Chromatin-remodeling ATPase INO80 (Ino80), Mus musculus

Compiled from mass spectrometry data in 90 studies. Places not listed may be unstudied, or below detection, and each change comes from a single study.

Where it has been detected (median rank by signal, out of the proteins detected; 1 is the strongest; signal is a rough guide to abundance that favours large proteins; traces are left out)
osteoclasts | rank 1100 of 3500 (1 study)
activated CD4+ T cells | rank 1500 of 4600 (2 studies, 1400 to 1700)
MutuDC cells | rank 2200 of 6400 (1 study)
brain endothelial cells | rank 2600 of 7200 (1 study)
MH22a cells | rank 2500 of 6300 (1 study)
naive CD4+ T cells | rank 2100 of 4200 (2 studies, 1700 to 2500)
Th2 cells | rank 2700 of 7200 (2 studies, 2500 to 3000)
Th17 cells | rank 2600 of 6000 (1 study)
B cells | rank 2900 of 6800 (2 studies, 2200 to 3600)
intestinal crypts | rank 2300 of 4100 (1 study)
CD4+ T cells | rank 3100 of 7200 (4 studies, 2400 to 5200)
bone marrow-derived macrophages | rank 3100 of 7000 (2 studies, 2500 to 3600)
kidney glomerulus | rank 3500 of 8800 (1 study)
naive CD8+ T cells | rank 2600 of 4700 (2 studies, 2300 to 2900)
activated B cells | rank 3300 of 7800 (2 studies, 2600 to 4000)
bone marrow inflammatory monocytes | rank 3100 of 6700 (1 study)
pluripotent stem cells | rank 3300 of 7000 (1 study)
embryonic stem cells | rank 3100 of 5800 (12 studies, middle half 2500 to 3500)
spleen B cells | rank 3300 of 5900 (2 studies, 2900 to 3600)
T cells | rank 3600 of 6800 (2 studies, 2400 to 4800)
IMG microglial cells | rank 3900 of 7700 (2 studies, 3600 to 4200)
CGR8 cells | rank 3400 of 6000 (1 study)
C2C12 cells | rank 3900 of 7200 (1 study)
blood progenitor cells | rank 4300 of 8300 (1 study)
thymus | rank 4200 of 7900 (2 studies, 3900 to 4500)
colon epithelium (Mus musculus with Citrobacter rodentium) | rank 3900 of 6300 (1 study)
B16-F10 cells | rank 4200 of 7400 (1 study)
CD8+ T cells | rank 4100 of 6800 (8 studies, middle half 3800 to 4300)
intestinal epithelial cells | rank 4400 of 7300 (1 study)
ML-1 cells | rank 4300 of 7000 (1 study)
glomeruli | rank 5100 of 9700 (1 study)
microglia | rank 4400 of 7200 (2 studies, 4000 to 4800)
embryonic fibroblasts | rank 4700 of 8000 (4 studies, 1800 to 6200)
spleen | rank 4200 of 6100 (1 study)
colon epithelial cells | rank 4700 of 7700 (1 study)
spinal cord macrophages | rank 5000 of 8400 (1 study)
lymph node T cells | rank 4600 of 7000 (1 study)
hepatoma cells | rank 5200 of 8600 (1 study)
cytotoxic T cells | rank 4500 of 6600 (1 study)
brain | rank 5900 of 11000 (1 study)
fibroblasts | rank 5100 of 7900 (1 study)
kidney | rank 6200 of 11000 (1 study)
liver | rank 5200 of 7400 (3 studies, 3300 to 6200)
MIN6 cells | rank 5700 of 8300 (1 study)
cortical neurons | rank 5900 of 8600 (1 study)

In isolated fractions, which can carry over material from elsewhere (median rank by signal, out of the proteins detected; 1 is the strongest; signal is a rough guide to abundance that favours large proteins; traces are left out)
embryonic stem cells, mitotic chromosomes | rank 620 of 3100 (1 study)
embryonic fibroblasts, chromatin gradient fraction 2 | rank 510 of 1900 (1 study)
embryonic stem cells, chromatin | rank 820 of 4200 (3 studies, 680 to 2200)
C2C12 cells, nucleus | rank 990 of 5800 (1 study)
embryonic stem cells, nuclear extract | rank 840 of 3800 (1 study)
pluripotent stem cells, chromatin | rank 1200 of 5600 (1 study)
embryonic stem cells, nucleus | rank 1900 of 6700 (1 study)

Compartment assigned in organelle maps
nuclear chromatin | E14TG2a cells
chromatin | E14TG2a cells

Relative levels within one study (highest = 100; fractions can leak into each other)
fractions of neural stem cells: nucleus 100, whole 16

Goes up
Compound 27 Elovl1 inhibitor (7 days) vs vehicle, in membrane fraction of bone marrow cells from INR leukemic mice co-cultured with bone marrow endothelial cells: 4.5x (n=3)
wild-type C. rodentium-attached cells (6 dpi) vs uninfected, in EpCAM+ colonic epithelial cells sorted from distal colon of C57BL/6 mice: 1.4x (n=3)
CRM12 C. rodentium-attached cells (6 dpi) vs uninfected, in EpCAM+ colonic epithelial cells sorted from distal colon of C57BL/6 mice: 1.4x (n=3)
CYLD-deficient vs wild-type, day 4 of reprogramming, in mouse embryonic fibroblasts and early iPSC colonies during reprogramming with Yamanaka factors: 1.8x (n=3)
cerulein-induced acute pancreatitis vs sham, in pancreas of mice: 2.1x (n=6)
zygotene vs leptotene spermatocytes, in sorted male germ cells from mouse testis: 1.8x (n=3)

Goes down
activated vs naive, in primary B cells from mouse lymph nodes: 3.4x (n=3)
LPS and IL-4 (24 h) vs naive, in CD19+ B cells sorted from lymph nodes of adult C57BL/6 mice: 3.1x (n=3)
anti-CD40 (40 h) vs naive, in B cells purified from lymph nodes of adult C57BL/6 mice: 3.7x (n=3)
anti-CD40 + IL-4 (40 h) vs naive, in B cells purified from lymph nodes of adult C57BL/6 mice: 2.6x (n=3)
anti-IgM (40 h) vs naive, in B cells purified from lymph nodes of adult C57BL/6 mice: 4.5x (n=3)
anti-IgM + anti-CD40 (40 h) vs naive, in B cells purified from lymph nodes of adult C57BL/6 mice: 4.8x (n=3); this study has 2 more such comparisons
epiblast-like cells (48 h differentiation) vs naive embryonic stem cells, both wild type, in epiblast-like cells differentiated for 48 h from mouse J1 embryonic stem cells vs naive mouse J1 embryonic stem cells cultured in 2i/LIF: 1.5x (n=3)
96 h vs 0 h, in mouse embryonic stem cell-derived gastruloids: 1.7x (n=3)
120 h vs 0 h, in mouse embryonic stem cell-derived gastruloids: 2.1x (n=3)
Pkp2 conditional knockout vs control, in right ventricle of mice: 1.6x (n=5)

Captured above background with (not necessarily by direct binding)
flow-sorted mitotic chromosomes vs mitotic lysate pellet, in mitotic lysate pellet of metaphase-arrested mouse E14Tg2a embryonic stem cells: 4.3x (n=3)
anti-PER2 immunoprecipitation vs IgG control, wild-type extract, in immunoprecipitates from liver nuclear extracts of mice: 5.7x (n=2)
anti-PER2 immunoprecipitation from wild-type vs Per1/2 knockout extract, in immunoprecipitates from liver nuclear extracts of mice: 3.4x (n=2)

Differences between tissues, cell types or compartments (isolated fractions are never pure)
nucleus vs whole cell input, in mouse neural stem cells: 6.3x higher (n=4)

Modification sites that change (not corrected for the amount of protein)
S13 phosphorylation (Q6ZPV2): JAK2 V617F vs wild-type JAK2, both untreated, in mouse Ba/F3 pro-B cells expressing JAK2: quantified only in WT untreated (n=4)
S238 phosphorylation (Q6ZPV2): Ybx1 shRNA knockdown vs non-targeting shRNA, in mouse Ba/F3 pro-B cells expressing JAK2 V617F: 4.1x higher (n=4)
S3 phosphorylation (Q6ZPV2): JAK2 V617F vs wild-type JAK2, both untreated, in mouse Ba/F3 pro-B cells expressing JAK2: 2.5x higher (n=4)
S3 phosphorylation (Q6ZPV2): Ybx1 shRNA knockdown vs non-targeting shRNA, in mouse Ba/F3 pro-B cells expressing JAK2 V617F: 1.6x lower (n=4)
S48 phosphorylation (Q6ZPV2): EPO vs untreated, wild-type JAK2, in mouse Ba/F3 pro-B cells expressing JAK2: 2.7x lower (n=4)
S48 phosphorylation (Q6ZPV2): ruxolitinib and EPO vs EPO alone, wild-type JAK2, in mouse Ba/F3 pro-B cells expressing JAK2: 3.7x higher (n=4)
S51 phosphorylation (Q6ZPV2): EPO vs untreated, wild-type JAK2, in mouse Ba/F3 pro-B cells expressing JAK2: 2.4x lower (n=4)
S51 phosphorylation (Q6ZPV2): ruxolitinib and EPO vs EPO alone, wild-type JAK2, in mouse Ba/F3 pro-B cells expressing JAK2: 3.2x higher (n=4)